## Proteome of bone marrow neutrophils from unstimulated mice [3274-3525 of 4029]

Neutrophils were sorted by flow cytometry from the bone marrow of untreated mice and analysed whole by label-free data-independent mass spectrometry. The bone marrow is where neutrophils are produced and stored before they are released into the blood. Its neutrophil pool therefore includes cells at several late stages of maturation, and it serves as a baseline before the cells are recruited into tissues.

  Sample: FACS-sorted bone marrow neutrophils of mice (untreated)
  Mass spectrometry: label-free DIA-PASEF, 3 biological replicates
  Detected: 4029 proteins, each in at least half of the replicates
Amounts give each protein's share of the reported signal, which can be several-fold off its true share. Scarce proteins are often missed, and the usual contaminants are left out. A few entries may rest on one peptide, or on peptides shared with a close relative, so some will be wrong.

| Rank | Gene | Description | Amount (ppm) | Seen in |
| --- | --- | --- | --- | --- |
| 3274 | Satb2 | DNA-binding protein SATB2 | 18 | 3/3 |
| 3275 | Hdgfl2/Hdgfl3 | Hepatoma-derived growth factor-related protein 2 | 18 | 3/3 |
| 3276 | Wapl | Wings apart-like protein homolog | 18 | 3/3 |
| 3277 | Tsfm | Elongation factor Ts, mitochondrial | 18 | 3/3 |
| 3278 | Basp1 | Brain acid soluble protein 1 | 18 | 3/3 |
| 3279 | Spr | Sepiapterin reductase | 18 | 3/3 |
| 3280 | Ankrd46 | Ankyrin repeat domain-containing protein 46 | 18 | 2/3 |
| 3281 | Exosc5 | Exosome complex component RRP46 | 18 | 3/3 |
| 3282 | Trmt5 | tRNA (guanine(37)-N(1))-methyltransferase | 18 | 2/3 |
| 3283 | Srbd1 | S1 RNA-binding domain-containing protein 1 | 18 | 3/3 |
| 3284 | Rgs18 | Regulator of G-protein signaling 18 | 18 | 3/3 |
| 3285 | Usp10 | Ubiquitin carboxyl-terminal hydrolase 10 | 18 | 3/3 |
| 3286 | Tubgcp2 | Gamma-tubulin complex component 2 | 18 | 3/3 |
| 3287 | Camk2d | Calcium/calmodulin-dependent protein kinase type II subunit delta | 18 | 3/3 |
| 3288 | Epb41l3 | Band 4.1-like protein 3 | 18 | 3/3 |
| 3289 | Casp6 | Caspase-6 | 18 | 3/3 |
| 3290 | Rhot2 | Mitochondrial Rho GTPase 2 | 18 | 2/3 |
| 3291 | RO60 | RNA-binding protein Ro60 | 18 | 3/3 |
| 3292 | Cul4b | Cullin-4B | 18 | 3/3 |
| 3293 | Erlec1 | Endoplasmic reticulum lectin 1 | 18 | 3/3 |
| 3294 | Papola | Poly(A) polymerase alpha | 18 | 3/3 |
| 3295 | Znf326 | DBIRD complex subunit ZNF326 | 18 | 3/3 |
| 3296 | Mkrn1 | E3 ubiquitin-protein ligase makorin-1 | 17 | 3/3 |
| 3297 | Exoc3 | Exocyst complex component 3 | 17 | 3/3 |
| 3298 | Prkaca | cAMP-dependent protein kinase catalytic subunit alpha | 17 | 3/3 |
| 3299 | Ddx41 | Probable ATP-dependent RNA helicase DDX41 | 17 | 3/3 |
| 3300 | Dnaja3 | DnaJ homolog subfamily A member 3, mitochondrial | 17 | 3/3 |
| 3301 | Cnp | 2',3'-cyclic-nucleotide 3'-phosphodiesterase | 17 | 3/3 |
| 3302 | Golga5 | Golgin subfamily A member 5 | 17 | 3/3 |
| 3303 | Gla | Alpha-galactosidase A | 17 | 3/3 |
| 3304 | Fli1 | Friend leukemia integration 1 transcription factor | 17 | 3/3 |
| 3305 | Fabp5 | Fatty acid-binding protein 5 | 17 | 3/3 |
| 3306 | Igf2bp3 | Insulin-like growth factor 2 mRNA-binding protein 3 | 17 | 3/3 |
| 3307 | Trim25 | E3 ubiquitin/ISG15 ligase TRIM25 | 17 | 3/3 |
| 3308 | Ces2c | Acylcarnitine hydrolase | 17 | 2/3 |
| 3309 | Odf2 | Outer dense fiber protein 2 | 17 | 3/3 |
| 3310 | Fmo2 | Dimethylaniline monooxygenase [N-oxide-forming] 2 | 17 | 2/3 |
| 3311 | Ddt | D-dopachrome decarboxylase | 17 | 3/3 |
| 3312 | Rbbp5 | Retinoblastoma-binding protein 5 | 17 | 3/3 |
| 3313 | Palld | Palladin | 17 | 2/3 |
| 3314 | Itih4 | Inter alpha-trypsin inhibitor, heavy chain 4 | 17 | 3/3 |
| 3315 | Med23 | Mediator of RNA polymerase II transcription subunit 23 | 17 | 3/3 |
| 3316 | Pip4p1 | Type 1 phosphatidylinositol 4,5-bisphosphate 4-phosphatase | 17 | 3/3 |
| 3317 | Macroh2a2 | Core histone macro-H2A.2 | 17 | 3/3 |
| 3318 | Bpgm | Bisphosphoglycerate mutase | 17 | 3/3 |
| 3319 | Grcc10 | Protein C10 | 17 | 3/3 |
| 3320 | Tmed3 | Transmembrane emp24 domain-containing protein 3 | 17 | 3/3 |
| 3321 | Cdc16 | Cell division cycle protein 16 homolog | 17 | 3/3 |
| 3322 | Mrps27 | Small ribosomal subunit protein mS27 | 17 | 3/3 |
| 3323 | Sphk2 | Sphingosine kinase 2 | 17 | 3/3 |
| 3324 | Snx20 | Sorting nexin-20 | 17 | 3/3 |
| 3325 | Atg4b | Cysteine protease ATG4B | 17 | 3/3 |
| 3326 | Fam20b | Glycosaminoglycan xylosylkinase | 17 | 3/3 |
| 3327 | Exosc4 | Exosome complex component RRP41 | 17 | 3/3 |
| 3328 | Ppp4r1 | Serine/threonine-protein phosphatase 4 regulatory subunit 1 | 17 | 3/3 |
| 3329 | Elovl1 | Very long chain fatty acid elongase 1 | 17 | 2/3 |
| 3330 | Rbm4/Rbm4b | RNA-binding protein 4 | 17 | 3/3 |
| 3331 | Cntrl | Centriolin | 17 | 3/3 |
| 3332 | Galnt1 | Polypeptide N-acetylgalactosaminyltransferase 1 | 17 | 3/3 |
| 3333 | Rbm38 | RNA-binding protein 38 | 17 | 3/3 |
| 3334 | Cst7 | Cystatin-F | 17 | 3/3 |
| 3335 | Hexim1 | Protein HEXIM1 | 17 | 3/3 |
| 3336 | Ints11 | Integrator complex subunit 11 | 17 | 3/3 |
| 3337 | Sgk3 | Serine/threonine-protein kinase Sgk3 | 17 | 3/3 |
| 3338 | Nup188 | Nucleoporin NUP188 | 17 | 3/3 |
| 3339 | Card19 | Caspase recruitment domain-containing protein 19 | 17 | 3/3 |
| 3340 | Ubxn4 | UBX domain-containing protein 4 | 17 | 3/3 |
| 3341 | Lrch3 | DISP complex protein LRCH3 | 17 | 3/3 |
| 3342 | Rsrc1 | Serine/Arginine-related protein 53 | 17 | 3/3 |
| 3343 | Itgb6 | Integrin beta-6 | 17 | 2/3 |
| 3344 | Bach1 | Transcription regulator protein BACH1 | 17 | 3/3 |
| 3345 | Gng10 | Guanine nucleotide-binding protein G(I)/G(S)/G(O) subunit gamma-10 | 17 | 3/3 |
| 3346 | Arl6ip6 | ADP-ribosylation factor-like protein 6-interacting protein 6 | 17 | 3/3 |
| 3347 | Ilvbl | 2-hydroxyacyl-CoA lyase 2 | 17 | 3/3 |
| 3348 | Pik3cd | Phosphatidylinositol 4,5-bisphosphate 3-kinase catalytic subunit delta isoform | 17 | 3/3 |
| 3349 | Ensa | Alpha-endosulfine | 17 | 3/3 |
| 3350 | Rnf20 | E3 ubiquitin-protein ligase BRE1A | 17 | 3/3 |
| 3351 | Akr1c13 | Aldo-keto reductase family 1 member C13 | 17 | 3/3 |
| 3352 | Trappc11 | Trafficking protein particle complex subunit 11 | 17 | 3/3 |
| 3353 | Usp24 | Ubiquitin carboxyl-terminal hydrolase 24 | 17 | 3/3 |
| 3354 | Tp53bp1 | TP53-binding protein 1 | 17 | 3/3 |
| 3355 | Ttc38 | Tetratricopeptide repeat protein 38 | 17 | 3/3 |
| 3356 | Srsf4 | Serine/arginine-rich splicing factor 4 | 17 | 3/3 |
| 3357 | Prpsap1 | Phosphoribosyl pyrophosphate synthase-associated protein 1 | 17 | 3/3 |
| 3358 | Bpnt2 | Golgi-resident adenosine 3',5'-bisphosphate 3'-phosphatase | 16 | 3/3 |
| 3359 | Bloc1s5 | Biogenesis of lysosome-related organelles complex 1 subunit 5 | 16 | 3/3 |
| 3360 | Acad10 | Acyl-CoA dehydrogenase family member 10 | 16 | 3/3 |
| 3361 | Gosr1 | Golgi SNAP receptor complex member 1 | 16 | 3/3 |
| 3362 | Fhod1 | FH1/FH2 domain-containing protein 1 | 16 | 3/3 |
| 3363 | Dusp8 | Dual specificity protein phosphatase 8 | 16 | 3/3 |
| 3364 | Myo1a | Unconventional myosin-Ia | 16 | 2/3 |
| 3365 | Cstf2t | Cleavage stimulation factor subunit 2 tau variant | 16 | 3/3 |
| 3366 | Enpp4 | Bis(5'-adenosyl)-triphosphatase enpp4 | 16 | 3/3 |
| 3367 | Ube2f | NEDD8-conjugating enzyme UBE2F | 16 | 3/3 |
| 3368 | Mycbp2 | E3 ubiquitin-protein ligase MYCBP2 | 16 | 3/3 |
| 3369 | Zfp36 | mRNA decay activator protein ZFP36 | 16 | 3/3 |
| 3370 | Usp8 | Ubiquitin carboxyl-terminal hydrolase 8 | 16 | 3/3 |
| 3371 | Ube2j1 | Ubiquitin-conjugating enzyme E2 J1 | 16 | 3/3 |
| 3372 | Exog | Nuclease EXOG, mitochondrial | 16 | 3/3 |
| 3373 | Zmynd11 | Zinc finger MYND domain-containing protein 11 | 16 | 3/3 |
| 3374 | Ppm1m | Protein phosphatase 1M | 16 | 3/3 |
| 3375 | Runx1 | Runt-related transcription factor 1 | 16 | 3/3 |
| 3376 | Exosc10 | Exosome complex component 10 | 16 | 3/3 |
| 3377 | Nt5c3b | 7-methylguanosine phosphate-specific 5'-nucleotidase | 16 | 3/3 |
| 3378 | Lmf2 | Lipase maturation factor 2 | 16 | 3/3 |
| 3379 | Vps16 | Vacuolar protein sorting-associated protein 16 homolog | 16 | 3/3 |
| 3380 | Il1r2 | Interleukin-1 receptor type 2 | 16 | 3/3 |
| 3381 | Use1 | Vesicle transport protein USE1 | 16 | 3/3 |
| 3382 | Rfc1 | Replication factor C subunit 1 | 16 | 3/3 |
| 3383 | Apool | MICOS complex subunit Mic27 | 16 | 3/3 |
| 3384 | Mcmbp | Mini-chromosome maintenance complex-binding protein | 16 | 3/3 |
| 3385 | Washc5 | WASH complex subunit 5 | 16 | 3/3 |
| 3386 | Prrc2a | Protein PRRC2A | 16 | 3/3 |
| 3387 | Cds2 | Phosphatidate cytidylyltransferase 2 | 16 | 3/3 |
| 3388 | Epb41l2 | Band 4.1-like protein 2 | 16 | 3/3 |
| 3389 | Pak1ip1 | p21-activated protein kinase-interacting protein 1 | 16 | 3/3 |
| 3390 | Cfdp1 | Craniofacial development protein 1 | 16 | 3/3 |
| 3391 | Txn2 | Thioredoxin, mitochondrial | 16 | 3/3 |
| 3392 | Dcun1d1 | DCN1-like protein 1 | 16 | 3/3 |
| 3393 | Leo1 | RNA polymerase-associated protein LEO1 | 16 | 3/3 |
| 3394 | Ppp1r10 | Serine/threonine-protein phosphatase 1 regulatory subunit 10 | 16 | 3/3 |
| 3395 | Msl2 | E3 ubiquitin-protein ligase MSL2 | 16 | 2/3 |
| 3396 | Arid5b | AT-rich interactive domain-containing protein 5B | 16 | 2/3 |
| 3397 | Gtf2a1 | Transcription initiation factor IIA subunit 1 | 16 | 2/3 |
| 3398 | Vrk2 | Serine/threonine-protein kinase VRK2 | 16 | 3/3 |
| 3399 | Tubgcp3 | Gamma-tubulin complex component 3 | 16 | 3/3 |
| 3400 | Cnot10 | CCR4-NOT transcription complex subunit 10 | 16 | 3/3 |
| 3401 | Pgm3 | Phosphoacetylglucosamine mutase | 16 | 3/3 |
| 3402 | Gtpbp4 | GTP-binding protein 4 | 16 | 3/3 |
| 3403 | Ep400 | E1A-binding protein p400 | 16 | 3/3 |
| 3404 | Znf800 | Zinc finger protein 800 | 16 | 3/3 |
| 3405 | Isca2 | Iron-sulfur cluster assembly 2 homolog, mitochondrial | 16 | 3/3 |
| 3406 | Tmem214 | Transmembrane protein 214 | 16 | 3/3 |
| 3407 | Stx17 | Syntaxin-17 | 16 | 2/3 |
| 3408 | Scaf4 | SR-related and CTD-associated factor 4 | 16 | 3/3 |
| 3409 | Commd9 | COMM domain-containing protein 9 | 16 | 2/3 |
| 3410 | Sp3 | Transcription factor Sp3 | 16 | 3/3 |
| 3411 | Dgkh | Diacylglycerol kinase eta | 16 | 2/3 |
| 3412 | Elp3 | Elongator complex protein 3 | 16 | 3/3 |
| 3413 | Pakap | PALM2-AKAP2 fusion protein | 16 | 3/3 |
| 3414 | Rpl35a | Large ribosomal subunit protein eL33 | 15 | 2/3 |
| 3415 | Tmem14c | Transmembrane protein 14C | 15 | 2/3 |
| 3416 | Tor1b | Torsin-1B | 15 | 3/3 |
| 3417 | Oxsm | 3-oxoacyl-[acyl-carrier-protein] synthase, mitochondrial | 15 | 3/3 |
| 3418 | Hmbs | Porphobilinogen deaminase | 15 | 3/3 |
| 3419 | Dctn3 | Dynactin subunit 3 | 15 | 3/3 |
| 3420 | Sting1 | Stimulator of interferon genes protein | 15 | 3/3 |
| 3421 | Cryab | Alpha-crystallin B chain | 15 | 3/3 |
| 3422 | Ccny | Cyclin-Y | 15 | 3/3 |
| 3423 | Scyl1 | N-terminal kinase-like protein | 15 | 3/3 |
| 3424 | Exosc2 | Exosome complex component RRP4 | 15 | 3/3 |
| 3425 | Nfya | Nuclear transcription factor Y subunit alpha | 15 | 3/3 |
| 3426 | Tsnax | Translin-associated protein X | 15 | 3/3 |
| 3427 | Ints14 | Integrator complex subunit 14 | 15 | 3/3 |
| 3428 | Rpl7l1 | Large ribosomal subunit protein uL30-like 1 | 15 | 3/3 |
| 3429 | Phactr4 | Phosphatase and actin regulator 4 | 15 | 3/3 |
| 3430 | Dhcr7 | 7-dehydrocholesterol reductase | 15 | 3/3 |
| 3431 | Dhodh | Dihydroorotate dehydrogenase (quinone), mitochondrial | 15 | 3/3 |
| 3432 | Ccdc51 | Mitochondrial potassium channel | 15 | 3/3 |
| 3433 | Scfd2 | Sec1 family domain-containing protein 2 | 15 | 3/3 |
| 3434 | Dhx29 | ATP-dependent RNA helicase DHX29 | 15 | 3/3 |
| 3435 | Dbt | Lipoamide acyltransferase component of branched-chain alpha-keto acid dehydrogenase complex, mitochondrial | 15 | 3/3 |
| 3436 | Cops3 | COP9 signalosome complex subunit 3 | 15 | 3/3 |
| 3437 | Ptrh2 | Peptidyl-tRNA hydrolase 2, mitochondrial | 15 | 3/3 |
| 3438 | Tnpo2 | Transportin-2 | 15 | 3/3 |
| 3439 | Fam234a | Protein FAM234A | 15 | 3/3 |
| 3440 | Rybp | RING1 and YY1-binding protein | 15 | 3/3 |
| 3441 | Golga3 | Golgin subfamily A member 3 | 15 | 3/3 |
| 3442 | Churc1 | Protein Churchill | 15 | 3/3 |
| 3443 | Sqstm1 | Sequestosome-1 | 15 | 3/3 |
| 3444 | Exosc1 | Exosome complex component CSL4 | 15 | 3/3 |
| 3445 | Stx16 | Syntaxin-16 | 15 | 3/3 |
| 3446 | Cmip | C-Maf-inducing protein | 15 | 3/3 |
| 3447 | Mov10 | Putative helicase MOV-10 | 15 | 3/3 |
| 3448 | Atg9a | Autophagy-related protein 9A | 15 | 3/3 |
| 3449 | Atl2 | Atlastin-2 | 15 | 3/3 |
| 3450 | Tbrg4 | FAST kinase domain-containing protein 4 | 15 | 3/3 |
| 3451 | Inf2 | Inverted formin-2 | 15 | 3/3 |
| 3452 | Haao | 3-hydroxyanthranilate 3,4-dioxygenase | 15 | 2/3 |
| 3453 | Ear2/Ear1 | Eosinophil cationic protein 2 | 15 | 3/3 |
| 3454 | Mtap | S-methyl-5'-thioadenosine phosphorylase | 15 | 3/3 |
| 3455 | Unc93b1 | Protein unc-93 homolog B1 | 15 | 3/3 |
| 3456 | Ppic | Peptidyl-prolyl cis-trans isomerase C | 15 | 3/3 |
| 3457 | Mccc2 | Methylcrotonoyl-CoA carboxylase beta chain, mitochondrial | 15 | 2/3 |
| 3458 | H2-Ab1 | H-2 class II histocompatibility antigen, A beta chain | 15 | 2/3 |
| 3459 | Gins2 | DNA replication complex GINS protein PSF2 | 15 | 3/3 |
| 3460 | Adprs | ADP-ribosylhydrolase ARH3 | 15 | 3/3 |
| 3461 | Rbm7 | RNA-binding protein 7 | 15 | 3/3 |
| 3462 | Hypk | Huntingtin-interacting protein K | 15 | 3/3 |
| 3463 | Abhd10 | Palmitoyl-protein thioesterase ABHD10, mitochondrial | 15 | 3/3 |
| 3464 | Keap1 | Kelch-like ECH-associated protein 1 | 15 | 3/3 |
| 3465 | Mrpl21 | Large ribosomal subunit protein bL21m | 15 | 3/3 |
| 3466 | Csnk1d/Csnk1e | Casein kinase I isoform delta | 15 | 3/3 |
| 3467 | Igkc | Immunoglobulin kappa constant | 15 | 3/3 |
| 3468 | Ylpm1 | YLP motif-containing protein 1 | 15 | 3/3 |
| 3469 | Arid4a | AT-rich interactive domain-containing protein 4A | 15 | 3/3 |
| 3470 | Nub1 | NEDD8 ultimate buster 1 | 15 | 3/3 |
| 3471 | Ate1 | Arginyl-tRNA--protein transferase 1 | 15 | 3/3 |
| 3472 | Atp2a1 | Sarcoplasmic/endoplasmic reticulum calcium ATPase 1 | 15 | 3/3 |
| 3473 | Nudt2 | Bis(5'-nucleosyl)-tetraphosphatase [asymmetrical] | 14 | 3/3 |
| 3474 | Sema4d | Semaphorin-4D | 14 | 3/3 |
| 3475 | Txnip | Thioredoxin-interacting protein | 14 | 3/3 |
| 3476 | Igfbp4 | Insulin-like growth factor-binding protein 4 | 14 | 3/3 |
| 3477 | Nudcd1 | NudC domain-containing protein 1 | 14 | 2/3 |
| 3478 | Dhx8 | ATP-dependent RNA helicase DHX8 | 14 | 3/3 |
| 3479 | Prpf38b | Pre-mRNA-splicing factor 38B | 14 | 3/3 |
| 3480 | Pik3c3 | Phosphatidylinositol 3-kinase catalytic subunit type 3 | 14 | 3/3 |
| 3481 | Pld1 | Phospholipase D1 | 14 | 3/3 |
| 3482 | Stk16 | Serine/threonine-protein kinase 16 | 14 | 3/3 |
| 3483 | P2rx4 | P2X purinoceptor 4 | 14 | 3/3 |
| 3484 | Rhoc | Rho-related GTP-binding protein RhoC | 14 | 3/3 |
| 3485 | Itga6 | Integrin alpha-6 | 14 | 3/3 |
| 3486 | Stx5 | Syntaxin-5 | 14 | 3/3 |
| 3487 | Uqcr11 | Cytochrome b-c1 complex subunit 10 | 14 | 3/3 |
| 3488 | Itga2b | Integrin alpha-IIb | 14 | 3/3 |
| 3489 | Ly6e | Lymphocyte antigen 6E | 14 | 3/3 |
| 3490 | Usp19 | Ubiquitin carboxyl-terminal hydrolase 19 | 14 | 2/3 |
| 3491 | Cd14 | Monocyte differentiation antigen CD14 | 14 | 2/3 |
| 3492 | Pc | Pyruvate carboxylase, mitochondrial | 14 | 3/3 |
| 3493 | Ca1 | Carbonic anhydrase 1 | 14 | 3/3 |
| 3494 | Capn2 | Calpain-2 catalytic subunit | 14 | 2/3 |
| 3495 | Tor2a | Prosalusin | 14 | 3/3 |
| 3496 | Mal2 | Protein MAL2 | 14 | 3/3 |
| 3497 | Tfeb | Transcription factor EB | 14 | 3/3 |
| 3498 | Eipr1 | EARP and GARP complex-interacting protein 1 | 14 | 3/3 |
| 3499 | Pcnp | PEST proteolytic signal-containing nuclear protein | 14 | 3/3 |
| 3500 | Col4a3 | Collagen alpha-3(IV) chain | 14 | 3/3 |
| 3501 | Ppip5k2 | Inositol hexakisphosphate and diphosphoinositol-pentakisphosphate kinase 2 | 14 | 3/3 |
| 3502 | Npc2 | NPC intracellular cholesterol transporter 2 | 14 | 3/3 |
| 3503 | Ints3 | Integrator complex subunit 3 | 14 | 3/3 |
| 3504 | Ttll12 | Tubulin--tyrosine ligase-like protein 12 | 14 | 3/3 |
| 3505 | Cnot7 | CCR4-NOT transcription complex subunit 7 | 14 | 3/3 |
| 3506 | Rnf2 | E3 ubiquitin-protein ligase RING2 | 14 | 3/3 |
| 3507 | Acp3 | Prostatic acid phosphatase | 14 | 3/3 |
| 3508 | Crat | Carnitine O-acetyltransferase | 14 | 3/3 |
| 3509 | Kdm6b | Lysine-specific demethylase 6B | 14 | 3/3 |
| 3510 | Mrpl9 | Large ribosomal subunit protein bL9m | 14 | 3/3 |
| 3511 | Smap | Small acidic protein | 14 | 3/3 |
| 3512 | Tbcel | Tubulin-specific chaperone cofactor E-like protein | 14 | 3/3 |
| 3513 | Pank4 | 4'-phosphopantetheine phosphatase | 14 | 3/3 |
| 3514 | Exoc5 | Exocyst complex component 5 | 14 | 3/3 |
| 3515 | Mast3 | Microtubule-associated serine/threonine-protein kinase 3 | 14 | 3/3 |
| 3516 | Tmem205 | Transmembrane protein 205 | 14 | 3/3 |
| 3517 | Acat2 | Acetyl-CoA acetyltransferase, cytosolic | 14 | 3/3 |
| 3518 | Sun1 | SUN domain-containing protein 1 | 14 | 2/3 |
| 3519 | Ssbp1 | Single-stranded DNA-binding protein, mitochondrial | 14 | 3/3 |
| 3520 | Xab2 | Pre-mRNA-splicing factor SYF1 | 14 | 3/3 |
| 3521 | Imp3 | U3 small nucleolar ribonucleoprotein protein IMP3 | 14 | 3/3 |
| 3522 | Ankrd17 | Ankyrin repeat domain-containing protein 17 | 14 | 3/3 |
| 3523 | Cdc123 | Translation initiation factor eIF2 assembly protein | 14 | 2/3 |
| 3524 | Armc1 | Armadillo repeat-containing protein 1 | 14 | 3/3 |
| 3525 | Scaf1 | Splicing factor, arginine/serine-rich 19 | 14 | 3/3 |